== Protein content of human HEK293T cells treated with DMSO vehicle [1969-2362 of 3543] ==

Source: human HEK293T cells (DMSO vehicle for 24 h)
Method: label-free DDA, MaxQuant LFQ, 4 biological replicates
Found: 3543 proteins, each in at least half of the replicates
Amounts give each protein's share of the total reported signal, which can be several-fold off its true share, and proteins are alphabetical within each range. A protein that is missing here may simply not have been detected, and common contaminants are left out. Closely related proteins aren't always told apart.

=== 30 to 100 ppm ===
ABI1 (Abl interactor 1) [Q8IZP0]; ADAT2 (tRNA-specific adenosine deaminase 2) [Q7Z6V5]; ADD3 (Gamma-adducin) [Q9UEY8]; ADO (2-aminoethanethiol dioxygenase) [Q96SZ5]; AGFG1 (Arf-GAP domain and FG repeat-containing protein 1) [P52594]; AK3 (GTP:AMP phosphotransferase AK3, mitochondrial) [Q9UIJ7]; ALDH4A1 (Delta-1-pyrroline-5-carboxylate dehydrogenase, mitochondrial) [P30038]; ARF6 (ADP-ribosylation factor 6) [P62330]; ARHGEF2 (Rho guanine nucleotide exchange factor 2) [Q92974]; BAIAP2L1 (BAR/IMD domain-containing adapter protein 2-like 1) [Q9UHR4]; BAX (Apoptosis regulator BAX) [Q07812]; BAZ1A (Bromodomain adjacent to zinc finger domain protein 1A) [Q9NRL2]; BRCC3 (Lys-63-specific deubiquitinase BRCC36) [P46736]; BUD31 (Protein BUD31 homolog) [P41223]; CAB39 (Calcium-binding protein 39) [Q9Y376]; CAPNS1 (Calpain small subunit 1) [P04632]; CCS (Copper chaperone for superoxide dismutase) [O14618]; CHMP5 (Charged multivesicular body protein 5) [Q9NZZ3]; CISD2 (CDGSH iron-sulfur domain-containing protein 2) [Q8N5K1].
CLCC1 (Chloride channel CLIC-like protein 1) [Q96S66]; COA3 (Cytochrome c oxidase assembly factor 3 homolog, mitochondrial) [Q9Y2R0]; COA6 (Cytochrome c oxidase assembly factor 6 homolog) [Q5JTJ3]; COASY (Bifunctional coenzyme A synthase) [Q13057]; COMT (Catechol O-methyltransferase) [P21964]; COPG2 (Coatomer subunit gamma-2) [Q9UBF2]; CUTC (Copper homeostasis protein cutC homolog) [Q9NTM9]; DAP3 (Small ribosomal subunit protein mS29) [P51398]; DCUN1D5 (DCN1-like protein 5) [Q9BTE7]; DDX41 (Probable ATP-dependent RNA helicase DDX41) [Q9UJV9]; DIDO1 (Death-inducer obliterator 1) [Q9BTC0]; DVL2 (Segment polarity protein dishevelled homolog DVL-2) [O14641]; ECHDC1 (Ethylmalonyl-CoA decarboxylase) [Q9NTX5]; EIF4EBP2 (Eukaryotic translation initiation factor 4E-binding protein 2) [Q13542]; EMC8 (ER membrane protein complex subunit 8) [O43402]; EPS15 (Epidermal growth factor receptor substrate 15) [P42566]; FAHD1 (Oxaloacetate tautomerase FAHD1, mitochondrial) [Q6P587]; FLNC (Filamin-C) [Q14315]; GADD45GIP1 (Large ribosomal subunit protein mL64) [Q8TAE8].
GBE1 (1,4-alpha-glucan-branching enzyme) [Q04446]; GCC2 (GRIP and coiled-coil domain-containing protein 2) [Q8IWJ2]; GFUS (GDP-L-fucose synthase) [Q13630]; GLYR1 (Cytokine-like nuclear factor N-PAC) [Q49A26]; GOPC (Golgi-associated PDZ and coiled-coil motif-containing protein) [Q9HD26]; GPD2 (Glycerol-3-phosphate dehydrogenase, mitochondrial) [P43304]; GSK3B (Glycogen synthase kinase-3 beta) [P49841]; GSTM3 (Glutathione S-transferase Mu 3) [P21266]; HGH1 (Protein HGH1 homolog) [Q9BTY7]; HINT2 (Adenosine 5'-monophosphoramidase HINT2) [Q9BX68]; HMGCL (Hydroxymethylglutaryl-CoA lyase, mitochondrial) [P35914]; IPO7 (Importin-7) [O95373]; IPO9 (Importin-9) [Q96P70]; ISYNA1 (Inositol-3-phosphate synthase 1) [Q9NPH2]; KDM3B (Lysine-specific demethylase 3B) [Q7LBC6]; KGD4 (Alpha-ketoglutarate dehydrogenase component 4) [P82909]; KPNA4 (Importin subunit alpha-3) [O00629]; LAGE3 (EKC/KEOPS complex subunit LAGE3) [Q14657]; LARP7 (La-related protein 7) [Q4G0J3].
LNPK (Endoplasmic reticulum junction formation protein lunapark) [Q9C0E8]; LYRM7 (Complex III assembly factor LYRM7) [Q5U5X0]; MAX (Protein max) [P61244]; ME1 (NADP-dependent malic enzyme) [P48163]; MEPCE (7SK snRNA methylphosphate capping enzyme) [Q7L2J0]; MLLT11 (Protein AF1q) [Q13015]; MON2 (Protein MON2 homolog) [Q7Z3U7]; MPG (DNA-3-methyladenine glycosylase) [P29372]; MPP1 (55 kDa erythrocyte membrane protein) [Q00013]; MRPL17 (Large ribosomal subunit protein bL17m) [Q9NRX2]; MRPL37 (Large ribosomal subunit protein mL37) [Q9BZE1]; MRPL49 (Large ribosomal subunit protein mL49) [Q13405]; MRPS18A (Large ribosomal subunit protein mL66) [Q9NVS2]; MRPS26 (Small ribosomal subunit protein mS26) [Q9BYN8]; MRPS31 (Small ribosomal subunit protein mS31) [Q92665]; MRPS7 (Small ribosomal subunit protein uS7m) [Q9Y2R9]; MT-CO2 (Cytochrome c oxidase subunit 2) [P00403]; NDC80 (Kinetochore protein NDC80 homolog) [O14777]; NDRG3 (Protein NDRG3) [Q9UGV2].
NDUFA13 (NADH dehydrogenase [ubiquinone] 1 alpha subcomplex subunit 13) [Q9P0J0]; NDUFA2 (NADH dehydrogenase [ubiquinone] 1 alpha subcomplex subunit 2) [O43678]; NDUFA7 (NADH dehydrogenase [ubiquinone] 1 alpha subcomplex subunit 7) [O95182]; NDUFAB1 (Acyl carrier protein, mitochondrial) [O14561]; NDUFAF4 (NADH dehydrogenase [ubiquinone] 1 alpha subcomplex assembly factor 4) [Q9P032]; NDUFS7 (NADH dehydrogenase [ubiquinone] iron-sulfur protein 7, mitochondrial) [O75251]; NELFE (Negative elongation factor E) [P18615]; NENF (Neudesin) [Q9UMX5]; NIT2 (Omega-amidase NIT2) [Q9NQR4]; NOL6 (Nucleolar protein 6) [Q9H6R4]; NOL7 (U3 small nucleolar RNA-associated protein NOL7) [Q9UMY1]; NOP16 (Nucleolar protein 16) [Q9Y3C1]; NRAS (GTPase NRas) [P01111]; NRBP1 (Nuclear receptor-binding protein) [Q9UHY1]; NUB1 (NEDD8 ultimate buster 1) [Q9Y5A7]; NUBP1 (Cytosolic Fe-S cluster assembly factor NUBP1) [P53384]; NUDT9 (ADP-ribose pyrophosphatase, mitochondrial) [Q9BW91]; NUFIP2 (FMR1-interacting protein NUFIP2) [Q7Z417]; NUP37 (Nucleoporin Nup37) [Q8NFH4].
NUP43 (Nucleoporin Nup43) [Q8NFH3]; OXCT1 (Succinyl-CoA:3-ketoacid coenzyme A transferase 1, mitochondrial) [P55809]; PALLD (Palladin) [Q8WX93]; PBRM1 (Protein polybromo-1) [Q86U86]; PC (Pyruvate carboxylase, mitochondrial) [P11498]; PEA15 (Astrocytic phosphoprotein PEA-15) [Q15121]; PHAX (Phosphorylated adapter RNA export protein) [Q9H814]; PI4K2A (Phosphatidylinositol 4-kinase type 2-alpha) [Q9BTU6]; PLOD2 (Procollagen-lysine,2-oxoglutarate 5-dioxygenase 2) [O00469]; POLR1F (DNA-directed RNA polymerase I subunit RPA43) [Q3B726]; POLR1G (DNA-directed RNA polymerase I subunit RPA34) [O15446]; PPIL4 (Peptidyl-prolyl cis-trans isomerase-like 4) [Q8WUA2]; PPP1R10 (Serine/threonine-protein phosphatase 1 regulatory subunit 10) [Q96QC0]; PPP4R3A (Serine/threonine-protein phosphatase 4 regulatory subunit 3A) [Q6IN85]; PRIM1 (DNA primase small subunit) [P49642]; PRKCI (Protein kinase C iota type) [P41743]; PRP4K (Serine/threonine-protein kinase PRP4 homolog) [Q13523]; PTCD3 (Small ribosomal subunit protein mS39) [Q96EY7]; PURA (Transcriptional activator protein Pur-alpha) [Q00577].
PYM1 (Partner of Y14 and mago) [Q9BRP8]; RBM22 (Pre-mRNA-splicing factor RBM22) [Q9NW64]; RDH11 (Retinol dehydrogenase 11) [Q8TC12]; RECQL (ATP-dependent DNA helicase Q1) [P46063]; RING1 (E3 ubiquitin-protein ligase RING1) [Q06587]; RNF214 (RING finger protein 214) [Q8ND24]; SEPTIN6 (Septin-6) [Q14141]; SIRT1 (NAD-dependent protein deacetylase sirtuin-1) [Q96EB6]; SLC25A13 (Electrogenic aspartate/glutamate antiporter SLC25A13, mitochondrial) [Q9UJS0]; SMARCD2 (SWI/SNF-related matrix-associated actin-dependent regulator of chromatin subfamily D member 2) [Q92925]; STAMBP (STAM-binding protein) [O95630]; STX5 (Syntaxin-5) [Q13190]; SUMF2 (Inactive C-alpha-formylglycine-generating enzyme 2) [Q8NBJ7]; SWAP70 (Switch-associated protein 70) [Q9UH65]; TBC1D15 (TBC1 domain family member 15) [Q8TC07]; TCF25 (Ribosome quality control complex subunit TCF25) [Q9BQ70]; THYN1 (Thymocyte nuclear protein 1) [Q9P016]; TIMMDC1 (Complex I assembly factor TIMMDC1, mitochondrial) [Q9NPL8]; TKFC (Triokinase/FMN cyclase) [Q3LXA3].
TMSB15C/TMSB15B/TMSB15A (Thymosin beta-15C) [P0DX04]; TRUB1 (Pseudouridylate synthase TRUB1) [Q8WWH5]; TUBGCP2 (Gamma-tubulin complex component 2) [Q9BSJ2]; UGDH (UDP-glucose 6-dehydrogenase) [O60701]; WAPL (Wings apart-like protein homolog) [Q7Z5K2]; WDR26 (WD repeat-containing protein 26) [Q9H7D7]; WDR46 (WD repeat-containing protein 46) [O15213]; WTAP (Pre-mRNA-splicing regulator WTAP) [Q15007]; YME1L1 (ATP-dependent zinc metalloprotease YME1L1) [Q96TA2]; ZC3H18 (Zinc finger CCCH domain-containing protein 18) [Q86VM9]; ZC3HAV1L (Zinc finger CCCH-type antiviral protein 1-like) [Q96H79]; ZFAND5 (AN1-type zinc finger protein 5) [O76080]; ZNF281 (Zinc finger protein 281) [Q9Y2X9].

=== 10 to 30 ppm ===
ABCF3 (ATP-binding cassette sub-family F member 3) [Q9NUQ8]; ACAD9 (Complex I assembly factor ACAD9, mitochondrial) [Q9H845]; ACOT1/ACOT2 (Acyl-coenzyme A thioesterase 1) [Q86TX2]; ADI1 (Acireductone dioxygenase) [Q9BV57]; AGO2 (Protein argonaute-2) [Q9UKV8]; AKT1S1 (Proline-rich AKT1 substrate 1) [Q96B36]; ALDH16A1 (Aldehyde dehydrogenase family 16 member A1) [Q8IZ83]; AMPD2 (AMP deaminase 2) [Q01433]; ANAPC7 (Anaphase-promoting complex subunit 7) [Q9UJX3]; ANKFY1 (Rabankyrin-5) [Q9P2R3]; AP2A2 (AP-2 complex subunit alpha-2) [O94973]; AP3M1 (AP-3 complex subunit mu-1) [Q9Y2T2]; ARFIP2 (Arfaptin-2) [P53365]; AS3MT (Arsenite methyltransferase) [Q9HBK9]; ASPH (Aspartyl/asparaginyl beta-hydroxylase) [Q12797].
ATOX1 (Copper transport protein ATOX1) [O00244]; ATP1B1 (Sodium/potassium-transporting ATPase subunit beta-1) [P05026]; ATXN7L3B (Ataxin-7-like protein 3B) [Q96GX2]; AURKA (Aurora kinase A) [O14965]; BABAM1 (BRISC and BRCA1-A complex member 1) [Q9NWV8]; BACC1 (BPTF-associated chromatin complex component 1) [Q8IXM2]; BAZ2A (Bromodomain adjacent to zinc finger domain protein 2A) [Q9UIF9]; BCKDHA (2-oxoisovalerate dehydrogenase subunit alpha, mitochondrial) [P12694]; BCR (Breakpoint cluster region protein) [P11274]; BDH2 (Dehydrogenase/reductase SDR family member 6) [Q9BUT1]; BMI1 (Polycomb complex protein BMI-1) [P35226]; BOD1L1 (Biorientation of chromosomes in cell division protein 1-like 1) [Q8NFC6]; C11orf98 (Uncharacterized protein C11orf98) [E9PRG8]; CAPN1 (Calpain-1 catalytic subunit) [P07384]; CBX8 (Chromobox protein homolog 8) [Q9HC52].
CCDC51 (Mitochondrial potassium channel) [Q96ER9]; CDC42BPA (Serine/threonine-protein kinase MRCK alpha) [Q5VT25]; CDK2 (Cyclin-dependent kinase 2) [P24941]; CENPF (Centromere protein F) [P49454]; CEP43 (Centrosomal protein 43) [O95684]; CHD1L (Chromodomain-helicase-DNA-binding protein 1-like) [Q86WJ1]; CHMP3 (Charged multivesicular body protein 3) [Q9Y3E7]; CHP1 (Calcineurin B homologous protein 1) [Q99653]; CNN2 (Calponin-2) [Q99439]; CNOT2 (CCR4-NOT transcription complex subunit 2) [Q9NZN8]; COX7A2L (Cytochrome c oxidase subunit 7A2-like, mitochondrial) [O14548]; CPSF1 (Cleavage and polyadenylation specificity factor subunit 1) [Q10570]; CREBBP (CREB-binding protein) [Q92793]; CRNKL1 (Crooked neck-like protein 1) [Q9BZJ0]; CRYZL1 (Quinone oxidoreductase-like protein 1) [O95825].
CSTF1 (Cleavage stimulation factor subunit 1) [Q05048]; CSTF3 (Cleavage stimulation factor subunit 3) [Q12996]; CTNNB1 (Catenin beta-1) [P35222]; CTNNBL1 (Beta-catenin-like protein 1) [Q8WYA6]; CTPS2 (CTP synthase 2) [Q9NRF8]; CUX1 (Homeobox protein cut-like 1) [P39880]; DCAF13 (DDB1- and CUL4-associated factor 13) [Q9NV06]; DDX10 (Probable ATP-dependent RNA helicase DDX10) [Q13206]; DHPS (Deoxyhypusine synthase) [P49366]; DHX36 (ATP-dependent DNA/RNA helicase DHX36) [Q9H2U1]; DIAPH3 (Protein diaphanous homolog 3) [Q9NSV4]; DNAAF5 (Dynein axonemal assembly factor 5) [Q86Y56]; DNAJC10 (DnaJ homolog subfamily C member 10) [Q8IXB1]; DNPH1 (5-hydroxymethyl-dUMP N-hydrolase) [O43598]; DPF2 (Zinc finger protein ubi-d4) [Q92785].
EEF1A2 (Elongation factor 1-alpha 2) [Q05639]; EIF2B1 (Translation initiation factor eIF2B subunit alpha) [Q14232]; EIF2D (Eukaryotic translation initiation factor 2D) [P41214]; EIF4G3 (Eukaryotic translation initiation factor 4 gamma 3) [O43432]; EMC1 (ER membrane protein complex subunit 1) [Q8N766]; EMC2 (ER membrane protein complex subunit 2) [Q15006]; EXOC4 (Exocyst complex component 4) [Q96A65]; EXOSC5 (Exosome complex component RRP46) [Q9NQT4]; FAM114A2 (Protein FAM114A2) [Q9NRY5]; FAM162A (Protein FAM162A) [Q96A26]; FAM98B (Protein FAM98B) [Q52LJ0]; FANCD2 (Fanconi anemia group D2 protein) [Q9BXW9]; FDX1 (Adrenodoxin, mitochondrial) [P10109]; FHOD1 (FH1/FH2 domain-containing protein 1) [Q9Y613]; GAA (Lysosomal alpha-glucosidase) [P10253].
GCDH (Glutaryl-CoA dehydrogenase, mitochondrial) [Q92947]; GEMIN5 (Gem-associated protein 5) [Q8TEQ6]; GET3 (ATPase GET3) [O43681]; GINS2 (DNA replication complex GINS protein PSF2) [Q9Y248]; GLG1 (Golgi apparatus protein 1) [Q92896]; GMNN (Geminin) [O75496]; GOLGA4 (Golgin subfamily A member 4) [Q13439]; GOT2 (Aspartate aminotransferase, mitochondrial) [P00505]; GPATCH8 (G patch domain-containing protein 8) [Q9UKJ3]; GSS (Glutathione synthetase) [P48637]; GSTK1 (Glutathione S-transferase kappa 1) [Q9Y2Q3]; GTF2F1 (General transcription factor IIF subunit 1) [P35269]; GTF3C1 (General transcription factor 3C polypeptide 1) [Q12789]; GYS1 (Glycogen [starch] synthase, muscle) [P13807]; HAX1 (HCLS1-associated protein X-1) [O00165].
HK2 (Hexokinase-2) [P52789]; HLA-C (HLA class I histocompatibility antigen, C alpha chain) [P10321]; HMOX1 (Heme oxygenase 1) [P09601]; HOOK1 (Protein Hook homolog 1) [Q9UJC3]; HS1BP3 (HCLS1-binding protein 3) [Q53T59]; HSBP1 (Heat shock factor-binding protein 1) [O75506]; HSD17B12 (Very-long-chain 3-oxoacyl-CoA reductase) [Q53GQ0]; IKBKG (NF-kappa-B essential modulator) [Q9Y6K9]; ILK (Scaffold protein ILK) [Q13418]; INTS7 (Integrator complex subunit 7) [Q9NVH2]; ISOC1 (Isochorismatase domain-containing protein 1) [Q96CN7]; ISY1 (Pre-mRNA-splicing factor ISY1 homolog) [Q9ULR0]; IWS1 (Protein IWS1 homolog) [Q96ST2]; KIF21A (Kinesin-like protein KIF21A) [Q7Z4S6]; LAMTOR3 (Ragulator complex protein LAMTOR3) [Q9UHA4].
LANCL1 (Glutathione S-transferase LANCL1) [O43813]; LAS1L (Ribosomal biogenesis protein LAS1L) [Q9Y4W2]; LEO1 (RNA polymerase-associated protein LEO1) [Q8WVC0]; LGALS1 (Galectin-1) [P09382]; LIMD1 (LIM domain-containing protein 1) [Q9UGP4]; LIN7A (Protein lin-7 homolog A) [O14910]; LRBA (Lipopolysaccharide-responsive and beige-like anchor protein) [P50851]; LSM12 (Protein LSM12) [Q3MHD2]; LYPLA1 (Acyl-protein thioesterase 1) [O75608]; LZTFL1 (Leucine zipper transcription factor-like protein 1) [Q9NQ48]; MAP7D3 (MAP7 domain-containing protein 3) [Q8IWC1]; MAPK3 (Mitogen-activated protein kinase 3) [P27361]; MED1 (Mediator of RNA polymerase II transcription subunit 1) [Q15648]; MED15 (Mediator of RNA polymerase II transcription subunit 15) [Q96RN5]; METTL3 (N(6)-adenosine-methyltransferase catalytic subunit METTL3) [Q86U44].
MGME1 (Mitochondrial genome maintenance exonuclease 1) [Q9BQP7]; MOGS (Mannosyl-oligosaccharide glucosidase) [Q13724]; MORF4L2 (Mortality factor 4-like protein 2) [Q15014]; MPHOSPH6 (M-phase phosphoprotein 6) [Q99547]; MRPL15 (Large ribosomal subunit protein uL15m) [Q9P015]; MRPL16 (Large ribosomal subunit protein uL16m) [Q9NX20]; MRPL24 (Large ribosomal subunit protein uL24m) [Q96A35]; MRPL28 (Large ribosomal subunit protein bL28m) [Q13084]; MRPL40 (Large ribosomal subunit protein mL40) [Q9NQ50]; MRPL45 (Large ribosomal subunit protein mL45) [Q9BRJ2]; MRPL58 (Large ribosomal subunit protein mL62) [Q14197]; MRPL9 (Large ribosomal subunit protein bL9m) [Q9BYD2]; MRPS16 (Small ribosomal subunit protein bS16m) [Q9Y3D3]; MRPS18B (Small ribosomal subunit protein mS40) [Q9Y676]; MRPS2 (Small ribosomal subunit protein uS2m) [Q9Y399].
MRPS27 (Small ribosomal subunit protein mS27) [Q92552]; MYEF2 (Myelin expression factor 2) [Q9P2K5]; MYG1 (MYG1 exonuclease) [Q9HB07]; NAA25 (N-alpha-acetyltransferase 25, NatB auxiliary subunit) [Q14CX7]; NCDN (Neurochondrin) [Q9UBB6]; NDUFA12 (NADH dehydrogenase [ubiquinone] 1 alpha subcomplex subunit 12) [Q9UI09]; NDUFA9 (NADH dehydrogenase [ubiquinone] 1 alpha subcomplex subunit 9, mitochondrial) [Q16795]; NDUFB11 (NADH dehydrogenase [ubiquinone] 1 beta subcomplex subunit 11, mitochondrial) [Q9NX14]; NDUFB3 (NADH dehydrogenase [ubiquinone] 1 beta subcomplex subunit 3) [O43676]; NDUFS8 (NADH dehydrogenase [ubiquinone] iron-sulfur protein 8, mitochondrial) [O00217]; NEK9 (Serine/threonine-protein kinase Nek9) [Q8TD19]; NEMF (Ribosome quality control complex subunit NEMF) [O60524]; NFS1 (Cysteine desulfurase) [Q9Y697]; NHERF2 (Na(+)/H(+) exchange regulatory cofactor NHE-RF2) [Q15599]; NIBAN2 (Protein Niban 2) [Q96TA1].
NOL11 (Nucleolar protein 11) [Q9H8H0]; NR2C2AP (Nuclear receptor 2C2-associated protein) [Q86WQ0]; NT5C2 (Cytosolic purine 5'-nucleotidase) [P49902]; NUDCD1 (NudC domain-containing protein 1) [Q96RS6]; NUDCD2 (NudC domain-containing protein 2) [Q8WVJ2]; NUP58 (Nucleoporin p58/p45) [Q9BVL2]; OCRL (Inositol polyphosphate 5-phosphatase OCRL) [Q01968]; OGA (Protein O-GlcNAcase) [O60502]; OPA1 (Dynamin-like GTPase OPA1, mitochondrial) [O60313]; PARN (Poly(A)-specific ribonuclease PARN) [O95453]; PDCD4 (Programmed cell death protein 4) [Q53EL6]; PFDN4 (Prefoldin subunit 4) [Q9NQP4]; PHIP (PH-interacting protein) [Q8WWQ0]; PIH1D1 (PIH1 domain-containing protein 1) [Q9NWS0]; PITHD1 (PITH domain-containing protein 1) [Q9GZP4].
PKN1 (Serine/threonine-protein kinase N1) [Q16512]; POGZ (Pogo transposable element with ZNF domain) [Q7Z3K3]; POLD3 (DNA polymerase delta subunit 3) [Q15054]; POLR1A (DNA-directed RNA polymerase I subunit RPA1) [O95602]; POLR3E (DNA-directed RNA polymerase III subunit RPC5) [Q9NVU0]; PRKRA (Interferon-inducible double-stranded RNA-dependent protein kinase activator A) [O75569]; PRPF31 (U4/U6 small nuclear ribonucleoprotein Prp31) [Q8WWY3]; PRPSAP1 (Phosphoribosyl pyrophosphate synthase-associated protein 1) [Q14558]; PTGES2 (Prostaglandin E synthase 2) [Q9H7Z7]; PVR (Poliovirus receptor) [P15151]; RABGGTA (Geranylgeranyl transferase type-2 subunit alpha) [Q92696]; RAD18 (E3 ubiquitin-protein ligase RAD18) [Q9NS91]; RANBP9 (Ran-binding protein 9) [Q96S59]; RAP1GDS1 (Rap1 GTPase-GDP dissociation stimulator 1) [P52306]; RBBP5 (Retinoblastoma-binding protein 5) [Q15291].
RBM34 (RNA-binding protein 34) [P42696]; RCL1 (RNA 3'-terminal phosphate cyclase-like protein) [Q9Y2P8]; REEP5 (Receptor expression-enhancing protein 5) [Q00765]; RFC1 (Replication factor C subunit 1) [P35251]; RFC5 (Replication factor C subunit 5) [P40937]; RNASEH2B (Ribonuclease H2 subunit B) [Q5TBB1]; RNF113A (E3 ubiquitin-protein ligase RNF113A) [O15541]; RPL7L1 (Ribosomal protein uL30-like) [Q6DKI1]; RPS6KA1 (Ribosomal protein S6 kinase alpha-1) [Q15418]; RRM2 (Ribonucleoside-diphosphate reductase subunit M2) [P31350]; SAAL1 (Protein SAAL1) [Q96ER3]; SASS6 (Spindle assembly abnormal protein 6 homolog) [Q6UVJ0]; SCYL2 (SCY1-like protein 2) [Q6P3W7]; SDF2L1 (Stromal cell-derived factor 2-like protein 1) [Q9HCN8]; SEC24B (Protein transport protein Sec24B) [O95487].
SEPTIN8 (Septin-8) [Q92599]; SHTN1 (Shootin-1) [A0MZ66]; SIN3A (Paired amphipathic helix protein Sin3a) [Q96ST3]; SLC25A10 (Mitochondrial dicarboxylate carrier) [Q9UBX3]; SLC4A2 (Anion exchange protein 2) [P04920]; SMARCB1 (SWI/SNF-related matrix-associated actin-dependent regulator of chromatin subfamily B member 1) [Q12824]; SOD2 (Superoxide dismutase [Mn], mitochondrial) [P04179]; SP3 (Transcription factor Sp3) [Q02447]; SPAG7 (Sperm-associated antigen 7) [O75391]; SPATS2L (SPATS2-like protein) [Q9NUQ6]; STRN3 (Striatin-3) [Q13033]; STT3A (Dolichyl-diphosphooligosaccharide--protein glycosyltransferase subunit STT3A) [P46977]; STXBP2 (Syntaxin-binding protein 2) [Q15833]; SUPT4H1 (Transcription elongation factor SPT4) [P63272]; SUPV3L1 (ATP-dependent RNA helicase SUPV3L1, mitochondrial) [Q8IYB8].
SUZ12 (Polycomb protein SUZ12) [Q15022]; SYNE1 (Nesprin-1) [Q8NF91]; TARS2 (Threonine--tRNA ligase, mitochondrial) [Q9BW92]; TERF2 (Telomeric repeat-binding factor 2) [Q15554]; TFIP11 (Tuftelin-interacting protein 11) [Q9UBB9]; THOC2 (THO complex subunit 2) [Q8NI27]; TIA1 (Cytotoxic granule associated RNA binding protein TIA1) [P31483]; TIGAR (Fructose-2,6-bisphosphatase TIGAR) [Q9NQ88]; TLE3 (Transducin-like enhancer protein 3) [Q04726]; TMA16 (Translation machinery-associated protein 16) [Q96EY4]; TMF1 (TATA element modulatory factor) [P82094]; TP53RK (EKC/KEOPS complex subunit TP53RK) [Q96S44]; TPM1 (Tropomyosin alpha-1 chain) [P09493]; TPMT (Thiopurine S-methyltransferase) [P51580]; TPP2 (Tripeptidyl-peptidase 2) [P29144].
TRAPPC3 (Trafficking protein particle complex subunit 3) [O43617]; TRIP11 (Thyroid receptor-interacting protein 11) [Q15643]; TRIP13 (Pachytene checkpoint protein 2 homolog) [Q15645]; TSG101 (Tumor susceptibility gene 101 protein) [Q99816]; TST (Thiosulfate sulfurtransferase) [Q16762]; TUBB3 (Tubulin beta-3 chain) [Q13509]; UBAP2 (Ubiquitin-associated protein 2) [Q5T6F2]; UBE2Q1 (Ubiquitin-conjugating enzyme E2 Q1) [Q7Z7E8]; UBE2Z (Ubiquitin-conjugating enzyme E2 Z) [Q9H832]; UBQLN2 (Ubiquilin-2) [Q9UHD9]; UBR7 (Putative E3 ubiquitin-protein ligase UBR7) [Q8N806]; UFL1 (E3 UFM1-protein ligase 1) [O94874]; USP47 (Ubiquitin carboxyl-terminal hydrolase 47) [Q96K76]; UTP15 (U3 small nucleolar RNA-associated protein 15 homolog) [Q8TED0]; VPS4A (Vacuolar protein sorting-associated protein 4A) [Q9UN37].
WASHC2A/WASHC2C (WASH complex subunit 2A) [Q641Q2]; WDR48 (WD repeat-containing protein 48) [Q8TAF3]; WDR6 (tRNA (34-2'-O)-methyltransferase regulator WDR6) [Q9NNW5]; WDR73 (Integrator complex assembly factor WDR73) [Q6P4I2]; WDR82 (WD repeat-containing protein 82) [Q6UXN9]; WNK1 (Serine/threonine-protein kinase WNK1) [Q9H4A3]; ZCCHC3 (Zinc finger CCHC domain-containing protein 3) [Q9NUD5]; ZNF280C (Zinc finger protein 280C) [Q8ND82].